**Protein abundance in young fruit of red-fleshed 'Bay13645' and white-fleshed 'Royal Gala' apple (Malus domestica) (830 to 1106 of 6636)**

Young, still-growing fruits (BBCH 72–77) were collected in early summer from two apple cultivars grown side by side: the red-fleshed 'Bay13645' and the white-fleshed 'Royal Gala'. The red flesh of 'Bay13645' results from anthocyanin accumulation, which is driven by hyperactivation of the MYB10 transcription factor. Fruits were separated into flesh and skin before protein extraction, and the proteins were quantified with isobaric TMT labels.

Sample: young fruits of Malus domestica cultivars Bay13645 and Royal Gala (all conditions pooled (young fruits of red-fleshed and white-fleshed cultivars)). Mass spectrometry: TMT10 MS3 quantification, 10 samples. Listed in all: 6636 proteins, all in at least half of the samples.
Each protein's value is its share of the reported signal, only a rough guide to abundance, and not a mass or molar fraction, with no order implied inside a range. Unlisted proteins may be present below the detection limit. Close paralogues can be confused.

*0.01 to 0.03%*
Alcohol acyl transferase 1 allele RGa (AAT1RGA/AAT1GSA/AAT1GSD)
Acetyl-coenzyme A carboxylase carboxyl transferase subunit beta (accD)
Alcohol dehydrogenase (ADH)
Leucoanthocyanidin dioxygenase (ANS)
Uncharacterized protein (DVH24_000325)
alanine transaminase (DVH24_000527)
Terpene cyclase/mutase family member (DVH24_000585)
26S proteasome non-ATPase regulatory subunit 1 homolog (DVH24_000716)
NAD-dependent epimerase/dehydratase domain-containing protein (DVH24_000794)
Protein TIC 22-like, chloroplastic (DVH24_000833)
peptidylprolyl isomerase (DVH24_000843)
Coatomer subunit beta (DVH24_000854)
Glycosyltransferase (DVH24_000941)
isoleucine--tRNA ligase (DVH24_000977)
Mce/MlaD domain-containing protein (DVH24_001058)
Glucose-methanol-choline oxidoreductase N-terminal domain-containing protein (DVH24_001284)
Elongation factor G, chloroplastic (DVH24_001376)
Acireductone dioxygenase (DVH24_001707)
Protein kinase domain-containing protein (DVH24_002269)
Heat shock 70 kDa protein, mitochondrial (DVH24_002500)
J domain-containing protein (DVH24_002580)
Large ribosomal subunit protein uL15/eL18 domain-containing protein (DVH24_002635)
methenyltetrahydrofolate cyclohydrolase (DVH24_002679)
EF-hand domain-containing protein (DVH24_003064)
30S ribosomal protein S20, chloroplastic (DVH24_003108)
3-deoxy-manno-octulosonate cytidylyltransferase (DVH24_003153)
Lipocalin/cytosolic fatty-acid binding domain-containing protein (DVH24_003429)
Single-stranded DNA binding protein Ssb-like OB fold domain-containing protein (DVH24_003713)
serine O-acetyltransferase (DVH24_004013)
t-SNARE coiled-coil homology domain-containing protein (DVH24_004068)
GrpE protein homolog (DVH24_004081)
Imidazole glycerol phosphate synthase hisHF (DVH24_004122)
XS domain-containing protein (DVH24_004257)
Histone H2A (DVH24_004267)
Pyruvate kinase (DVH24_004801)
HP domain-containing protein (DVH24_005006)
ubiquitinyl hydrolase 1 (DVH24_005198)
Importin N-terminal domain-containing protein (DVH24_005466)
PCI domain-containing protein (DVH24_005549)
RuvB-like helicase (DVH24_005632)
40S ribosomal protein S25 (DVH24_005659)
AP-2 complex subunit alpha (DVH24_005779)
4-coumarate--CoA ligase (DVH24_005852)
Cupin type-1 domain-containing protein (DVH24_005970)
Ketol-acid reductoisomerase (DVH24_006141)
Diphosphomevalonate decarboxylase (DVH24_006247)
Amine oxidase (DVH24_006254)
Uncharacterized protein (DVH24_006604)
Translation elongation factor EF1B beta/delta subunit guanine nucleotide exchange domain-containing protein (DVH24_006704)
protein-disulfide reductase (DVH24_007002)
Endosulphine (DVH24_007197)
Protein kinase domain-containing protein (DVH24_007215)
BSD domain-containing protein (DVH24_007308)
Peptidase A1 domain-containing protein (DVH24_007361)
Methionine aminopeptidase (DVH24_007375)
Dihydrolipoamide acetyltransferase component of pyruvate dehydrogenase complex (DVH24_007403)
SMP-30/Gluconolactonase/LRE-like region domain-containing protein (DVH24_007522)
Uncharacterized protein (DVH24_007537)
Anamorsin homolog (DVH24_007697)
Serine/threonine-protein phosphatase (DVH24_007723)
GDP-L-fucose synthase (DVH24_007824)
Tubulin beta chain (DVH24_008043)
Rab-GAP TBC domain-containing protein (DVH24_008318)
Methyltransferase (DVH24_008397)
Aspartyl aminopeptidase (DVH24_008537)
Pantothenate kinase 2 (DVH24_008726)
Heparanase-like protein 1 (DVH24_008916)
NTF2 domain-containing protein (DVH24_008956)
phenylalanine--tRNA ligase (DVH24_008994)
Glucosidase 2 subunit beta (DVH24_009245)
Cysteine synthase (DVH24_009626)
EF-hand domain-containing protein (DVH24_009919)
L-ascorbate peroxidase (DVH24_009974)
Glycerate dehydrogenase (DVH24_009985)
non-specific serine/threonine protein kinase (DVH24_010155)
N-acyl-aliphatic-L-amino acid amidohydrolase (DVH24_010174)
Cytochrome b561 and DOMON domain-containing protein (DVH24_010313)
Uncharacterized protein (DVH24_010473)
Nucleolar complex-associated protein 3 N-terminal domain-containing protein (DVH24_010849)
Sulfurtransferase (DVH24_010886)
3-oxoacyl-[acyl-carrier-protein] synthase I, chloroplastic (DVH24_011305)
Low-temperature-induced cysteine proteinase-like (DVH24_011411)
GB1/RHD3-type G domain-containing protein (DVH24_011477)
Enoyl reductase (ER) domain-containing protein (DVH24_011587)
Uncharacterized protein (DVH24_011839)
GH18 domain-containing protein (DVH24_011869)
60S acidic ribosomal protein P1 (DVH24_011983)
Protein MEMO1 (DVH24_012069)
Peroxidase (DVH24_012253)
FAD dependent oxidoreductase domain-containing protein (DVH24_012266)
Serpin domain-containing protein (DVH24_012802)
EF-hand domain-containing protein (DVH24_012962)
SKP1-like protein (DVH24_013027)
DNA/RNA-binding protein Alba-like domain-containing protein (DVH24_013033)
Cysteine synthase (DVH24_013325)
Uncharacterized protein (DVH24_013392)
glutamate--tRNA ligase (DVH24_015018)
Glucose-6-phosphate 1-dehydrogenase (DVH24_015062)
Annexin (DVH24_015961)
Ribosomal protein (DVH24_016081)
Vacuolar protein sorting-associated protein 52 A (DVH24_016284)
Uncharacterized protein (DVH24_016311)
3-oxoacyl-[acyl-carrier-protein] reductase (DVH24_016430)
CRAL-TRIO domain-containing protein (DVH24_016532)
MHD domain-containing protein (DVH24_016708)
14-3-3 domain-containing protein (DVH24_016787)
Aminomethyltransferase (DVH24_016955)
ATP synthase gamma chain (DVH24_016977)
Tyrosinase copper-binding domain-containing protein (DVH24_017173)
Thioredoxin domain-containing protein (DVH24_017215)
Eukaryotic translation initiation factor 3 subunit D (DVH24_017237)
pyruvate decarboxylase (DVH24_017310)
Lipocalin/cytosolic fatty-acid binding domain-containing protein (DVH24_017633)
Purple acid phosphatase (DVH24_017722)
NADH-cytochrome b5 reductase (DVH24_017816)
Protein kinase (DVH24_017860)
HMG box domain-containing protein (DVH24_018385)
proteasome endopeptidase complex (DVH24_018748)
Large ribosomal subunit protein uL4 C-terminal domain-containing protein (DVH24_018883)
Fumarate lyase N-terminal domain-containing protein (DVH24_019043)
PX domain-containing protein (DVH24_019219)
Peptidase A1 domain-containing protein (DVH24_019268)
S-formylglutathione hydrolase (DVH24_019632)
Endoglucanase (DVH24_020128)
CN hydrolase domain-containing protein (DVH24_020496)
SCP domain-containing protein (DVH24_020515)
Calcium-transporting ATPase (DVH24_020621)
Eukaryotic translation initiation factor 3 subunit L (DVH24_020865)
Ras-related protein Rab7 (DVH24_021487)
Dolichyl-diphosphooligosaccharide--protein glycosyltransferase 48 kDa subunit (DVH24_021520)
acetylornithine transaminase (DVH24_021866)
Glyceraldehyde-3-phosphate dehydrogenase (DVH24_021910)
Succinate-semialdehyde dehydrogenase, mitochondrial (DVH24_021958)
FAD-binding PCMH-type domain-containing protein (DVH24_022180)
RNA helicase (DVH24_022257)
V-type proton ATPase subunit H (DVH24_022270)
NAC-A/B domain-containing protein (DVH24_022339)
chitinase (DVH24_022466)
Fungal lipase-like domain-containing protein (DVH24_022534)
Cytochrome b5 heme-binding domain-containing protein (DVH24_022568)
Phosphoinositide phospholipase C (DVH24_022946)
Peptidase M1 leukotriene A4 hydrolase/aminopeptidase C-terminal domain-containing protein (DVH24_023209)
Transmembrane 9 superfamily member (DVH24_023453)
Uncharacterized protein (DVH24_023515)
Coatomer subunit alpha (DVH24_023592)
Rab-GAP TBC domain-containing protein (DVH24_024027)
HTH myb-type domain-containing protein (DVH24_024366)
Uncharacterized protein (DVH24_024397)
superoxide dismutase (DVH24_024418)
Enoyl reductase (ER) domain-containing protein (DVH24_024557)
Matrin-type domain-containing protein (DVH24_024908)
Band 7 domain-containing protein (DVH24_025002)
histidine kinase (DVH24_025102)
Cobalt ion binding protein (DVH24_025225)
Galactokinase (DVH24_025347)
ATP citrate synthase (DVH24_025380)
Large ribosomal subunit protein uL3c (DVH24_025782)
Uncharacterized protein (DVH24_025830)
Large ribosomal subunit protein eL22 (DVH24_026015)
SEC7 domain-containing protein (DVH24_026042)
4-hydroxy-tetrahydrodipicolinate synthase (DVH24_026045)
RuvB-like helicase (DVH24_026195)
Xaa-Pro aminopeptidase P (DVH24_026436)
Uncharacterized protein (DVH24_026505)
MPN domain-containing protein (DVH24_026592)
Cullin family profile domain-containing protein (DVH24_027216)
Uncharacterized protein (DVH24_027375)
RWD domain-containing protein (DVH24_027470)
Ubiquitin carboxyl-terminal hydrolase (DVH24_027477)
Peroxisomal and mitochondrial division factor 2-like (DVH24_027847)
23 kDa subunit of oxygen evolving system of photosystem II (DVH24_027900)
Reticulon-like protein (DVH24_027901)
Epithiospecifier protein (DVH24_028019)
THIF-type NAD/FAD binding fold domain-containing protein (DVH24_028181)
Aconitate hydratase (DVH24_028182)
Cytochrome b561 and DOMON domain-containing protein (DVH24_028515)
sucrose-phosphate synthase (DVH24_029098)
60S ribosomal protein L31 (DVH24_029406)
UDP-glycosyltransferase (DVH24_029473)
Pectinesterase inhibitor domain-containing protein (DVH24_029562)
Thioredoxin reductase (DVH24_029600)
GRIP domain-containing protein (DVH24_029645)
Fe2OG dioxygenase domain-containing protein (DVH24_029684)
SKP1-like protein (DVH24_029702)
3-dehydroquinate synthase (DVH24_029714)
TIM-barrel domain-containing protein (DVH24_029824)
Beta-glucosidase (DVH24_030265)
Acyl-[acyl-carrier-protein] desaturase (DVH24_030272)
ACT domain-containing protein (DVH24_030468)
glutamate--tRNA ligase (DVH24_030523)
Fructose-1,6-bisphosphatase, cytosolic (DVH24_030631)
14-3-3 domain-containing protein (DVH24_031104)
3-isopropylmalate dehydrogenase (DVH24_031213)
Protein kinase domain-containing protein (DVH24_031266)
N-acetyltransferase domain-containing protein (DVH24_031401)
Coatomer subunit beta (DVH24_031412)
glyoxylate reductase (NADP(+)) (DVH24_031449)
RRM domain-containing protein (DVH24_031679)
Aminopeptidase (DVH24_031793)
Glycoside hydrolase family 38 central domain-containing protein (DVH24_031830)
Eukaryotic translation initiation factor 3 subunit M (DVH24_032037)
NADH:ubiquinone reductase (non-electrogenic) (DVH24_032232)
RecA family profile 1 domain-containing protein (DVH24_032774)
Beta-glucosidase (DVH24_032800)
Histone H2A (DVH24_032804)
NAD(P)-binding domain-containing protein (DVH24_032948)
Uncharacterized protein (DVH24_033030)
leucine--tRNA ligase (DVH24_033112)
Cupin type-1 domain-containing protein (DVH24_033224)
Alpha-galactosidase (DVH24_033680)
Very-long-chain 3-oxoacyl-CoA reductase 1 (DVH24_033743)
Ras-related protein Rab11A (DVH24_033885)
PLAT domain-containing protein (DVH24_033941)
NADP-dependent oxidoreductase domain-containing protein (DVH24_034158)
EGF-like domain-containing protein (DVH24_034367)
26S proteasome regulatory subunit RPN10 (DVH24_034530)
Isopropylmalate dehydrogenase-like domain-containing protein (DVH24_034670)
STI1/HOP DP domain-containing protein (DVH24_034736)
MGS-like domain-containing protein (DVH24_034854)
Lysosomal Pro-X carboxypeptidase (DVH24_034870)
GDSL esterase/lipase At5g03610-like (DVH24_034964)
GrpE protein homolog (DVH24_035026)
Isocitrate dehydrogenase (DVH24_035433)
transaldolase (DVH24_035991)
acetyl-CoA carboxytransferase (DVH24_036072)
alanine--glyoxylate transaminase (DVH24_036303)
Protein FATTY ACID EXPORT 3, chloroplastic (DVH24_036343)
Lon protease homolog, mitochondrial (DVH24_036509)
Mitochondrial Rho GTPase (DVH24_036636)
40S ribosomal protein S24 (DVH24_036745)
ER membrane protein complex subunit 2 (DVH24_036753)
Uncharacterized protein (DVH24_037177)
UspA domain-containing protein (DVH24_037235)
50S ribosomal protein L12, chloroplastic (DVH24_037237)
Protoporphyrinogen oxidase (DVH24_037382)
Cytochrome f (DVH24_037516)
Uncharacterized protein (DVH24_037645)
Co-chaperone protein p23 (DVH24_037805)
Uncharacterized protein (DVH24_038322)
asparagine synthase (glutamine-hydrolyzing) (DVH24_038453)
phosphopyruvate hydratase (DVH24_038546)
Bacterial surface antigen (D15) domain-containing protein (DVH24_038603)
4-hydroxy-3-methylbut-2-en-1-yl diphosphate synthase (DVH24_038845)
Large ribosomal subunit protein bL9c (DVH24_038952)
beta-glucosidase (DVH24_039207)
4-alpha-glucanotransferase (DVH24_039406)
Aldehyde dehydrogenase domain-containing protein (DVH24_039579)
MI domain-containing protein (DVH24_039723)
Nucleolar protein 56 (DVH24_039772)
ATP synthase subunit beta (DVH24_040386)
RNA-directed RNA polymerase (DVH24_040451)
Probable 6-phosphogluconolactonase (DVH24_040595)
Eukaryotic translation initiation factor 5A (DVH24_040656)
Alpha-galactosidase (DVH24_040889)
alanine transaminase (DVH24_040924)
T-complex protein 1 subunit epsilon (DVH24_040954)
GTP-binding protein SAR1A (DVH24_041309)
Uncharacterized protein (DVH24_041400)
Dienelactone hydrolase domain-containing protein (DVH24_041493)
Survival protein SurE-like phosphatase/nucleotidase domain-containing protein (DVH24_041564)
RNA helicase (DVH24_041586)
Calcium uniporter protein (DVH24_041801)
Dirigent protein (DVH24_042083)
BAT2 N-terminal domain-containing protein (DVH24_042226)
Protein CASP (DVH24_042286)
Diaminopimelate decarboxylase (DVH24_042403)
Ribosomal protein eL8/eL30/eS12/Gadd45 domain-containing protein (DVH24_042626)
Aminotransferase class I/classII large domain-containing protein (DVH24_042729)
spermidine synthase (MdSPDS2a)
Glycosyltransferase (MdUFGT1-1)
mitogen-activated protein kinase kinase (MKK1)
Caffeic acid O-methyltransferase (omt1)
Phenylpropene reductase 5 (PhR5)
Photosystem II protein D1 (psbA)
Photosystem II D2 protein (psbD)
Sieve element occlusion a (SEOa)
CCT-beta (TCP3)